**Maleylacetoacetate isomerase (hmgC), Pseudomonas putida [Q88E49]**

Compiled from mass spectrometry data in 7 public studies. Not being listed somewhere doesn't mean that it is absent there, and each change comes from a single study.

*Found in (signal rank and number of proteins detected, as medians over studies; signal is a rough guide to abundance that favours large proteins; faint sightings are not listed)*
• cultured cells  no. 1100 of 2600 (5 studies, 310 to 1500)

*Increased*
• p-coumarate added to D-alanine and L-malate vs D-alanine and L-malate alone — engineered Pseudomonas putida KT2440 strain grown in M9 minimal medium — 3.8-fold (n=3)
• acetate vs glucose as sole carbon source — rhamnolipid-producing Pseudomonas putida JAG1 (KT2440 derivative) cells grown in M9 mineral medium — 1.5-fold (n=5)

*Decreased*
• L-malate added to D-alanine vs D-alanine alone — engineered Pseudomonas putida KT2440 strain grown in M9 minimal medium — 3.5-fold (n=3)
• CRISPRi PP_0368+PP_0437 vs control strain — Pseudomonas putida KT2440 CRISPRi strains engineered for isoprenol production — 3.2-fold (n=3)
• CRISPRi PP_0368+PP_0751+PP_0812 vs control strain — Pseudomonas putida KT2440 CRISPRi strains engineered for isoprenol production — 2.2-fold (n=3)
• CRISPRi PP_0368+PP_0751+PP_0813 vs control strain — Pseudomonas putida KT2440 CRISPRi strains engineered for isoprenol production — 3-fold (n=3)
• CRISPRi PP_0368+PP_0751+PP_4189 vs control strain — Pseudomonas putida KT2440 CRISPRi strains engineered for isoprenol production — 2.8-fold (n=3); this study has 8 more such comparisons
• 0.5 uM PQQ vs DMSO, start-phase culture — Pseudomonas putida KT2440 cells — 3.2-fold (n=4)
• 50 uM PQQ vs DMSO, start-phase culture — Pseudomonas putida KT2440 cells — 2.7-fold (n=4)